LOC100787173 (Aminotran_1_2 domain-containing protein) in Glycine max

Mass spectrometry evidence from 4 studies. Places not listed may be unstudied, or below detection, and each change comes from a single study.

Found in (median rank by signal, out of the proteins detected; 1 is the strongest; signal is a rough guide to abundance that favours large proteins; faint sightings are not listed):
- leaf (Glycine max with Tetranychus urticae) | no. 120 of 840 (1 study)
- leaf | no. 230 of 1800 (4 studies, 70 to 380)

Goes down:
- leaves of soybean plants (Glycine max); Tetranychus urticae infestation (21 days) vs not infested: 1.9-fold (n=3)